memo-1 – Protein memo-1 homolog, Caenorhabditis elegans

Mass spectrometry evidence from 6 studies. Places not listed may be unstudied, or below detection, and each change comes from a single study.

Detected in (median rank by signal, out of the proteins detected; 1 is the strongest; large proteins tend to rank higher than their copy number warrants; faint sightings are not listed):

dauer larva [no. 2000 of 3100 (1 study)]
whole animal [no. 2600 of 4300 (1 study)]
whole organism [no. 3200 of 5200 (2 studies, 3000 to 3500)]

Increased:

ufd-3 mutant vs wild type, in whole Caenorhabditis elegans worms: 2.4× (n=3)
adult day 12 vs adult day 2, both control RNAi, in whole adult Caenorhabditis elegans worms fed E. coli HT115: 2× (n=5)